== PYCR2 – Pyrroline-5-carboxylate reductase, Canis lupus ==

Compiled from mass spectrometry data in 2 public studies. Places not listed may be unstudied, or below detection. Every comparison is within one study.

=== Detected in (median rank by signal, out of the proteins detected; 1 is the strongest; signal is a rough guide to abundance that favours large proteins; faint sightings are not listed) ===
- endothelial colony-forming cells — #2500 of 7200 (1 study)

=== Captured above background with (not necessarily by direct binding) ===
- claudin 12 pull-down vs GFP alone — anti-GFP pull-downs from MDCK-C7 cells expressing tagged human claudins or GFP — 2.1-fold (n=4)
- claudin 18.1 pull-down vs GFP alone — anti-GFP pull-downs from MDCK-C7 cells expressing tagged human claudins or GFP — 2.5-fold (n=4)